## Protein disulfide-isomerase A6 (Pdia6), Mus musculus [Q922R8] (entries 1 to 210 of 631)

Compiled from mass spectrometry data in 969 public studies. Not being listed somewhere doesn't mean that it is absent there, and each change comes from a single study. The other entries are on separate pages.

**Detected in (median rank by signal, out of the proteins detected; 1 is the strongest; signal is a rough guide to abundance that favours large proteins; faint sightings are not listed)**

  pancreatic beta cells [no. 20 of 2700 (2 studies, 5 to 36)]
  MIN6 cells [no. 30 of 5600 (2 studies, 21 to 40)]
  pancreatic islets [no. 33 of 5500 (7 studies, 11 to 110)]
  hepatoma cells [no. 54 of 8600 (1 study)]
  prostate [no. 33 of 3100 (2 studies, 17 to 49)]
  Paneth cells [no. 50 of 4600 (1 study)]
  fetal liver HSPCs [no. 46 of 3800 (1 study)]
  MutuDC cells [no. 61 of 6400 (1 study)]
  Paneth cells (Mus musculus with Salmonella enterica) [no. 52 of 4600 (1 study)]
  Hoxb8 progenitor cells [no. 54 of 4800 (1 study)]
  round spermatids [no. 62 of 6100 (2 studies, 48 to 75)]
  J774A.1 cells [no. 68 of 5900 (1 study)]
  calvarial osteoblasts [no. 69 of 4800 (1 study)]
  lens [no. 58 of 3100 (2 studies, 51 to 64)]
  granulosa cells [no. 59 of 3200 (1 study)]
  pancreas [no. 56 of 2700 (5 studies, 46 to 95)]
  NCU10K cells [no. 70 of 3600 (1 study)]
  intestinal epithelial cells [no. 100 of 7300 (1 study)]
  mini-oocytes [no. 95 of 6000 (1 study)]
  spermatocytes [no. 100 of 7000 (1 study)]
  pericytes [no. 89 of 5000 (1 study)]
  bone marrow-derived dendritic cells (Mus musculus with Murine coronavirus) [no. 64 of 2600 (1 study)]
  gonadal white adipocytes [no. 110 of 7600 (1 study)]
  lung adenocarcinoma cells [no. 96 of 5500 (1 study)]
  lymph node fibroblastic reticular cells [no. 68 of 2800 (1 study)]
  colon epithelium (Mus musculus with Citrobacter rodentium) [no. 100 of 6300 (1 study)]
  bEnd.3 cells [no. 100 of 5300 (2 studies, 68 to 140)]
  cardiac outflow tract [no. 110 of 6200 (1 study)]
  Y1 cells [no. 82 of 3400 (1 study)]
  full-grown oocytes [no. 82 of 3200 (2 studies, 72 to 91)]
  KP-1 cells [no. 87 of 3600 (1 study)]
  TtT/GF cells [no. 64 of 2000 (1 study)]
  mast cells [no. 120 of 6600 (1 study)]
  macrophages [no. 110 of 5500 (2 studies, 55 to 170)]
  late 1-cell embryo [no. 110 of 5200 (2 studies)]
  primary myoblasts [no. 110 of 5000 (2 studies, 76 to 140)]
  Neuro-2a cells [no. 110 of 5200 (4 studies, 82 to 130)]
  cortical astrocytes [no. 99 of 3900 (2 studies, 64 to 130)]
  cortical cultures (Mus musculus with Human alphaherpesvirus 1) [no. 100 of 4100 (1 study)]
  small intestine epithelium [no. 100 of 4200 (2 studies, 100 to 110)]
  oocytes and preimplantation embryos [no. 83 of 2600 (1 study)]
  testis [no. 110 of 4800 (10 studies, middle half 82 to 260)]
  pancreatic epithelial cells [no. 120 of 5400 (1 study)]
  RAW264.7 cells [no. 100 of 3800 (6 studies, 25 to 230)]
  LM3 cells [no. 130 of 5800 (1 study)]
  pulmonary artery smooth muscle cells [no. 80 of 2200 (1 study)]
  γδT17 cells [no. 130 of 6100 (1 study)]
  peritoneal macrophages [no. 140 of 6800 (1 study)]
  splenic red pulp macrophages [no. 140 of 6400 (1 study)]
  primary hepatocytes [no. 120 of 4900 (2 studies, 67 to 180)]
  embryonic cerebral cortex [no. 140 of 6200 (2 studies, 110 to 160)]
  late 2-cell embryo [no. 130 of 5200 (2 studies, 120 to 130)]
  skin fibroblasts [no. 130 of 5400 (1 study)]
  cancer-associated fibroblasts [no. 130 of 5500 (1 study)]
  liver endothelial cells [no. 120 of 4100 (1 study)]
  tenocytes [no. 140 of 6200 (1 study)]
  lung fibroblasts [no. 160 of 7100 (1 study)]
  bone marrow-derived dendritic cells [no. 100 of 2900 (2 studies, 77 to 120)]
  colon epithelial cells [no. 130 of 4700 (5 studies, 120 to 480)]
  CGR8 cells [no. 140 of 6000 (1 study)]
  BV-2 cells [no. 150 of 6000 (5 studies, 120 to 350)]
  blood progenitor cells [no. 180 of 8300 (1 study)]
  C2C12 cells [no. 160 of 6100 (2 studies, 120 to 200)]
  GT1-7 cells [no. 120 of 3700 (1 study)]
  cardiac endothelial cells [no. 95 of 2100 (1 study)]
  pancreatic cancer cells [no. 170 of 7100 (1 study)]
  retinal progenitor cells [no. 140 of 4700 (1 study)]
  BMA3.1A7 cells [no. 160 of 5500 (1 study)]
  CLU177 cells [no. 130 of 4100 (1 study)]
  C2C12 myoblasts [no. 87 of 1700 (1 study)]
  3T3-L1 adipocytes [no. 120 of 3000 (1 study)]
  liver-recruited macrophages [no. 150 of 4600 (1 study)]
  MII oocytes [no. 140 of 3800 (4 studies, 110 to 180)]
  mIMCD-3 cells [no. 160 of 5100 (2 studies)]
  visceral adipose tissue [no. 180 of 6300 (2 studies, 130 to 230)]
  spinal cord neural stem cells [no. 170 of 5400 (1 study)]
  N9 microglia [no. 180 of 6300 (1 study)]
  monocytic MDSCs [no. 100 of 1900 (1 study)]
  Hoxb8-derived neutrophils [no. 140 of 3900 (1 study)]
  lacrimal gland [no. 89 of 1500 (1 study)]
  forepaw [no. 140 of 3500 (1 study)]
  somites [no. 210 of 7500 (1 study)]
  intestine [no. 190 of 6000 (4 studies, 140 to 360)]
  stomach [no. 220 of 7700 (3 studies, 140 to 430)]
  proximal colon [no. 190 of 5900 (1 study)]
  small intestine [no. 180 of 5200 (3 studies, 160 to 540)]
  renal proximal tubule cells [no. 110 of 2000 (1 study)]
  sublingual gland [no. 160 of 3900 (1 study)]
  back skin [no. 150 of 3600 (1 study)]
  1-cell embryo [no. 110 of 2000 (2 studies, 100 to 130)]
  germinal vesicle oocytes [no. 160 of 3800 (2 studies, 150 to 160)]
  hematopoietic progenitor cells [no. 210 of 6600 (1 study)]
  fibroblasts [no. 210 of 6400 (2 studies, 180 to 230)]
  colon secretory progenitor cells [no. 88 of 1100 (1 study)]
  NIH-3T3 cells [no. 170 of 4300 (9 studies, middle half 160 to 220)]
  embryo [no. 200 of 5400 (2 studies, 150 to 240)]
  activated B cells [no. 230 of 7800 (2 studies, 220 to 250)]
  anterior presomitic mesoderm [no. 230 of 7500 (1 study)]
  bone marrow inflammatory monocytes [no. 220 of 6700 (1 study)]
  C2C12 myotubes [no. 160 of 3700 (4 studies, 53 to 270)]
  ovary [no. 230 of 6900 (2 studies, 110 to 340)]
  cortical neurons (Mus musculus with West Nile virus) [no. 190 of 4800 (1 study)]
  LLC cells [no. 200 of 5500 (1 study)]
  neocortex [no. 200 of 5100 (1 study)]
  NSC-34 cells [no. 220 of 6300 (1 study)]
  2-cell embryo [no. 120 of 1800 (2 studies, 110 to 130)]
  sperm [no. 180 of 4200 (3 studies, 85 to 200)]
  embryonic fibroblasts [no. 200 of 4800 (26 studies, middle half 130 to 300)]
  seminal vesicle [no. 67 of 560 (1 study)]
  spinal cord macrophages [no. 260 of 8400 (1 study)]
  KPK cells [no. 180 of 3700 (1 study)]
  kidney medullary cells [no. 190 of 4200 (1 study)]
  immortalized bone marrow-derived macrophages [no. 190 of 4400 (5 studies, 160 to 440)]
  podocytes [no. 220 of 5500 (2 studies, 140 to 300)]
  gastruloids [no. 210 of 5000 (1 study)]
  cortical cultures [no. 160 of 2700 (2 studies, 100 to 210)]
  Hoxb8-derived macrophages [no. 200 of 4300 (1 study)]
  posterior presomitic mesoderm [no. 260 of 7400 (1 study)]
  IMG microglial cells [no. 270 of 7700 (2 studies, 230 to 300)]
  blood basophils [no. 180 of 3700 (1 study)]
  Hoxb8-FL cells [no. 160 of 2600 (1 study)]
  MEF cells [no. 220 of 5100 (1 study)]
  AML cells [no. 240 of 5600 (1 study)]
  oocytes [no. 140 of 2000 (8 studies, middle half 100 to 240)]
  intestinal organoids [no. 220 of 4600 (3 studies, 200 to 350)]
  cortical neurons [no. 230 of 5200 (8 studies, middle half 160 to 620)]
  tail tendon [no. 160 of 2300 (1 study)]
  Ba/F3 cells [no. 230 of 4900 (3 studies, 220 to 460)]
  Hepa 1-6 cells [no. 250 of 6100 (2 studies, 180 to 320)]
  cytotoxic T cells [no. 270 of 6600 (5 studies, 220 to 300)]
  CT26 cells [no. 150 of 2100 (1 study)]
  colon [no. 190 of 3300 (12 studies, middle half 140 to 240)]
  activated T cells [no. 160 of 2300 (1 study)]
  LSK hematopoietic stem and progenitor cells [no. 130 of 1500 (1 study)]
  adipose tissue [no. 270 of 6500 (1 study)]
  forebrain excitatory neurons [no. 230 of 4700 (1 study)]
  jejunum [no. 230 of 4500 (4 studies, 130 to 370)]
  bone marrow-derived macrophages [no. 200 of 3600 (13 studies, middle half 130 to 270)]
  EpH4 cells [no. 140 of 1800 (1 study)]
  preosteoclasts [no. 260 of 5600 (1 study)]
  pluripotent stem cells [no. 290 of 7000 (1 study)]
  cultured microglia [no. 290 of 7000 (1 study)]
  ileum [no. 140 of 1600 (3 studies, 120 to 210)]
  microglia [no. 260 of 5600 (10 studies, middle half 210 to 470)]
  bone marrow monocytes [no. 220 of 4100 (1 study)]
  cecal submucosal edema [no. 160 of 2100 (1 study)]
  lineage-negative bone marrow cells [no. 220 of 4000 (1 study)]
  4-cell embryo [no. 150 of 1700 (4 studies, 110 to 160)]
  gastric epithelial cells [no. 230 of 4400 (1 study)]
  colon absorptive progenitor cells [no. 140 of 1600 (1 study)]
  glomeruli [no. 350 of 9700 (1 study)]
  subcutaneous adipose tissue [no. 280 of 6200 (2 studies, 280 to 290)]
  metaphase II oocytes [no. 150 of 1600 (1 study)]
  muscle stem cells [no. 280 of 5900 (2 studies, 190 to 360)]
  forearm bone [no. 290 of 6400 (1 study)]
  spermatogonia [no. 280 of 5900 (2 studies, 250 to 320)]
  cortical GFP-negative cells [no. 230 of 3900 (2 studies, 170 to 290)]
  head [no. 280 of 5800 (1 study)]
  E0771 cells [no. 290 of 6000 (1 study)]
  kidney abscess (Mus musculus with Staphylococcus aureus) [no. 170 of 2100 (1 study)]
  lung [no. 270 of 5000 (22 studies, middle half 210 to 390)]
  cochlea [no. 140 of 1300 (1 study)]
  colon enterocytes [no. 150 of 1500 (1 study)]
  peritoneal exudate cells [no. 260 of 4700 (1 study)]
  Th17 cells [no. 260 of 4600 (2 studies, 160 to 360)]
  MH22a cells [no. 310 of 6300 (1 study)]
  leukemia stem cells [no. 300 of 6100 (2 studies, 260 to 350)]
  ileum (Mus musculus with Schistosoma mansoni) [no. 130 of 1100 (1 study)]
  alveolar macrophages [no. 250 of 4000 (1 study)]
  colonic mucus [no. 160 of 1500 (1 study)]
  hematopoietic stem cells [no. 160 of 1500 (3 studies, 69 to 280)]
  pelvis [no. 320 of 6100 (1 study)]
  distal colon [no. 310 of 6000 (1 study)]
  neural stem cells [no. 240 of 3600 (4 studies, 140 to 370)]
  lung neutrophils [no. 260 of 4000 (2 studies, 240 to 270)]
  osteoclasts [no. 240 of 3400 (1 study)]
  B16 cells [no. 310 of 5600 (1 study)]
  CD8+ T cells [no. 340 of 6500 (15 studies, middle half 270 to 480)]
  brain endothelial cells [no. 240 of 3100 (7 studies, 140 to 370)]
  liver [no. 280 of 4400 (98 studies, middle half 210 to 410)]
  intestinal juice [no. 84 of 360 (1 study)]
  dorsal root ganglion [no. 390 of 7900 (3 studies, 380 to 580)]
  small cell lung cancer cells [no. 340 of 5700 (1 study)]
  astrocytes [no. 370 of 6800 (2 studies, 320 to 420)]
  mixed forebrain culture [no. 260 of 3300 (1 study)]
  abscess interface (Mus musculus with Staphylococcus aureus) [no. 220 of 2200 (1 study)]
  subcutaneous white adipose tissue [no. 360 of 6100 (3 studies, 140 to 520)]
  embryonic stem cells [no. 330 of 4900 (26 studies, middle half 270 to 430)]
  large intestine [no. 400 of 7300 (1 study)]
  intestinal dendritic cells [no. 110 of 580 (1 study)]
  intestinal crypt (Paneth cell-enriched) [no. 150 of 1000 (1 study)]
  paw skin [no. 400 of 6900 (2 studies, 310 to 490)]
  periodontal ligament [no. 110 of 500 (1 study)]
  neuroblastoma tumor [no. 440 of 8200 (2 studies, 410 to 480)]
  hepatocytes [no. 290 of 3600 (6 studies, 59 to 650)]
  B16-F10 cells [no. 430 of 7400 (1 study)]
  MC3T3 cells [no. 110 of 480 (1 study)]
  spleen [no. 390 of 6100 (13 studies, middle half 210 to 480)]
  bone marrow [no. 330 of 4400 (4 studies, 200 to 440)]
  preCFU-E bone marrow progenitors [no. 330 of 4400 (1 study)]
  peritoneal mast cells [no. 350 of 4700 (1 study)]
  epididymal white adipose tissue [no. 360 of 4800 (5 studies, 270 to 410)]
  hippocampal neurons [no. 440 of 7300 (2 studies, 170 to 710)]
  lung tumor [no. 370 of 5000 (2 studies, 240 to 490)]
  8-cell embryo [no. 230 of 1900 (4 studies, 150 to 270)]
  embryo head [no. 450 of 7400 (1 study)]
  blood myeloid cells [no. 400 of 6000 (1 study)]
  femur [no. 320 of 3700 (2 studies, 270 to 360)]
  lymph node T cells [no. 440 of 7000 (1 study)]
  colon crypt stem cells [no. 210 of 1600 (1 study)]